Title: Human HFFF-TERT fibroblasts infected with C6L-deleted versus wild-type vaccinia virus

Telomerase-immortalized human foreskin fibroblasts were infected for 12 h with either wild-type vaccinia virus or a mutant lacking the C6L gene. C6 is an early viral protein known to inhibit IRF-3 activation and type I interferon signalling. Host proteins that are higher without C6 are candidates for being removed by C6 during normal infection.

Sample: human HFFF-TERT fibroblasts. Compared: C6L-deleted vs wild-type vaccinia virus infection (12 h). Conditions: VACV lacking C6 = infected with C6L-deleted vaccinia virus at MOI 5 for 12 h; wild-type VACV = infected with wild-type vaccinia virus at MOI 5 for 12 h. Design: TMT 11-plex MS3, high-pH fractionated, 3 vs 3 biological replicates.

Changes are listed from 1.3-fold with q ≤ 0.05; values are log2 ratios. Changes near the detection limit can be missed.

Of 7202 proteins tested, 72 were higher and 10 lower in “VACV lacking C6” than in “wild-type VACV”.

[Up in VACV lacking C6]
Envelop protein OPG153 (OPG153) from Vaccinia virus: +2.4, 3/3 agree; Histone deacetylase 5 (HDAC5) from Homo sapiens: +1.8, 3/3 agree; Centrosomal protein of 63 kDa (CEP63) from Homo sapiens: +1.5, 3/3 agree; Forkhead box protein P4 (FOXP4) from Homo sapiens: +1.4, 3/3 agree; Cerebellar degeneration-related protein 2 (CDR2) from Homo sapiens: +1.2, 3/3 agree; E3 ubiquitin-protein ligase RNF114 (RNF114) from Homo sapiens: +1.2, 3/3 agree; Histone deacetylase 4 (HDAC4) from Homo sapiens: +1.1, 3/3 agree; Resolvase OPG149 (OPG149) from Vaccinia virus: +1.1, 3/3 agree; Profilin (OPG171) from Vaccinia virus: +0.9, 3/3 agree; A-type inclusion protein A25 (VACWR148) from Vaccinia virus: +0.9, 3/3 agree; Polycomb group RING finger protein 5 (PCGF5) from Homo sapiens: +0.8, 3/3 agree; Envelope protein OPG155 (OPG155) from Vaccinia virus: +0.8, 3/3 agree; 39kDa core protein OPG130 (OPG130) from Vaccinia virus: +0.7, 3/3 agree; Core protein OPG115 (OPG115) from Vaccinia virus: +0.7, 3/3 agree.
Core protein VP8 (OPG098) from Vaccinia virus: +0.7, 3/3 agree; Core protein OPG142 (OPG142) from Vaccinia virus: +0.7, 3/3 agree; Transcription factor SOX-6 (SOX6) from Homo sapiens: +0.7, 3/3 agree; Protein OPG154 (OPG154) from Vaccinia virus: +0.7, 3/3 agree; Major core protein OPG136 precursor (OPG136) from Vaccinia virus: +0.7, 3/3 agree; Core protein OPG114 (OPG114) from Vaccinia virus: +0.7, 3/3 agree; RING finger protein 214 (RNF214) from Homo sapiens: +0.7, 3/3 agree; DNA topoisomerase 1B (OPG111) from Vaccinia virus: +0.7, 3/3 agree; E3 ubiquitin-protein ligase UBR1 (UBR1) from Homo sapiens: +0.7, 3/3 agree; Envelope protein OPG108 (OPG108) from Vaccinia virus: +0.6, 3/3 agree; Phosphoprotein OPG062 (OPG062) from Vaccinia virus: +0.6, 3/3 agree; DNA-binding death effector domain-containing protein 2 (DEDD2) from Homo sapiens: +0.6, 3/3 agree; Mitogen-activated protein kinase kinase kinase 6 (MAP3K6) from Homo sapiens: +0.6, 3/3 agree; Probable FAD-linked sulfhydryl oxidase OPG072 (OPG072) from Vaccinia virus: +0.6, 3/3 agree.
OCIA domain-containing protein 2 (OCIAD2) from Homo sapiens: +0.6, 3/3 agree; Virion assembly protein OPG100 (OPG100) from Vaccinia virus: +0.6, 3/3 agree; Cu-Zn superoxide dismutase-like protein OPG175 (OPG175) from Vaccinia virus: +0.6, 3/3 agree; Protein OPG070 (OPG070) from Vaccinia virus: +0.6, 3/3 agree; Major core protein OPG129 (OPG129) from Vaccinia virus: +0.6, 3/3 agree; Dual specificity protein phosphatase OPG106 (OPG106) from Vaccinia virus: +0.6, 3/3 agree; Virion membrane protein OPG147 (OPG147) from Vaccinia virus: +0.5, 3/3 agree; ATPase family AAA domain-containing protein 2 (ATAD2) from Homo sapiens: +0.5, 3/3 agree; Serine/threonine-protein kinase 2 (OPG054) from Vaccinia virus: +0.5, 3/3 agree; Assembly protein G7 (VACWR085) from Vaccinia virus: +0.5, 3/3 agree; Cerebellar degeneration-related protein 2-like (CDR2L) from Homo sapiens: +0.5, 3/3 agree; E3 ubiquitin-protein ligase SIAH1 (SIAH1) from Homo sapiens: +0.5, 3/3 agree; Rho GTPase-activating protein 22 (ARHGAP22) from Homo sapiens: +0.5, 3/3 agree; DNA-directed RNA polymerase 19 kDa subunit (OPG131) from Vaccinia virus: +0.5, 3/3 agree.
RNA helicase NPH-II (OPG084) from Vaccinia virus: +0.5, 3/3 agree; Protein OPG097 (OPG097) from Vaccinia virus: +0.5, 3/3 agree; Tripartite motif-containing protein 5 (TRIM5) from Homo sapiens: +0.5, 3/3 agree; Protein OPG128 (OPG128) from Vaccinia virus: +0.5, 3/3 agree; Nuclear receptor coactivator 2 (NCOA2) from Homo sapiens: +0.5, 3/3 agree; Cap-specific mRNA (nucleoside-2'-O-)-methyltransferase (OPG102) from Vaccinia virus: +0.5, 3/3 agree; Protein OPG192 (OPG192) from Vaccinia virus: +0.5, 3/3 agree; Dual specificity protein phosphatase 1 (DUSP1) from Homo sapiens: +0.5, 3/3 agree; tRNA-splicing endonuclease subunit Sen15 (TSEN15) from Homo sapiens: +0.5, 3/3 agree; Early transcription factor 82 kDa subunit (OPG133) from Vaccinia virus: +0.5, 3/3 agree; mRNA-capping enzyme regulatory subunit OPG124 (OPG124) from Vaccinia virus: +0.5, 3/3 agree; mRNA-decapping protein OPG121 (OPG121) from Vaccinia virus: +0.4, 3/3 agree; Ras-related protein Rab-9A (RAB9A) from Homo sapiens: +0.4, 3/3 agree; Mitochondrial ubiquitin ligase activator of NFKB 1 (MUL1) from Homo sapiens: +0.4, 3/3 agree.
Diacylglycerol kinase epsilon (DGKE) from Homo sapiens: +0.4, 3/3 agree; Core protease OPG083 (OPG083) from Vaccinia virus: +0.4, 3/3 agree; Protein OPG056 (OPG056) from Vaccinia virus: +0.4, 3/3 agree; Protein A52 (VACWR178) from Vaccinia virus: +0.4, 3/3 agree; Microtubule cross-linking factor 2 (MTCL2) from Homo sapiens: +0.4, 3/3 agree; Early transcription factor 70 kDa subunit (OPG118) from Vaccinia virus: +0.4, 3/3 agree; Protein OPG190 (OPG190) from Vaccinia virus: +0.4, 3/3 agree; Centrosomal protein of 152 kDa (CEP152) from Homo sapiens: +0.4, 3/3 agree; mRNA-capping enzyme catalytic subunit (OPG113) from Vaccinia virus: +0.4, 3/3 agree; Polycomb group RING finger protein 2 (PCGF2) from Homo sapiens: +0.4, 3/3 agree; Centrosomal protein of 131 kDa (CEP131) from Homo sapiens: +0.4, 3/3 agree; Protein OPG030 (OPG30) from Vaccinia virus: +0.4, 3/3 agree; Glutaredoxin-1 (OPG075) from Vaccinia virus: +0.4, 3/3 agree; Intraflagellar transport protein 80 homolog (IFT80) from Homo sapiens: +0.4, 3/3 agree.
Trinucleotide repeat-containing gene 18 protein (TNRC18) from Homo sapiens: +0.4, 3/3 agree; Protein OPG068 (OPG068) from Vaccinia virus: +0.4, 3/3 agree.

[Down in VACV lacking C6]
IFN signaling evasion protein OPG029 (OPG029) from Vaccinia virus: -3.8, 3/3 agree; Collagen alpha-1(II) chain (COL2A1): -0.6, 3/3 agree; Collagen alpha-1(I) chain (COL1A1): -0.5, 3/3 agree; Collagen alpha-2(V) chain (COL5A2): -0.5, 3/3 agree; Collagen alpha-2(I) chain (COL1A2): -0.5, 3/3 agree; AF4/FMR2 family member 3 (AFF3): -0.5, 3/3 agree; Collagen alpha-1(XI) chain (COL11A1): -0.4, 3/3 agree; Semaphorin-5A (SEMA5A): -0.4, 3/3 agree; Acyl-CoA 6-desaturase (FADS2): -0.4, 3/3 agree; Coiled-coil-helix-coiled-coil-helix domain-containing protein 2 (CHCHD2): -0.4, 3/3 agree.

The C6 protein itself (OPG029) is strongly reduced in the mutant, as expected. The histone deacetylases HDAC5 and HDAC4 are among the clearest host proteins retained when C6 is missing. Several late viral structural proteins are modestly higher and some collagens slightly lower in mutant infection, which may reflect differences in viral growth rather than direct C6 targets.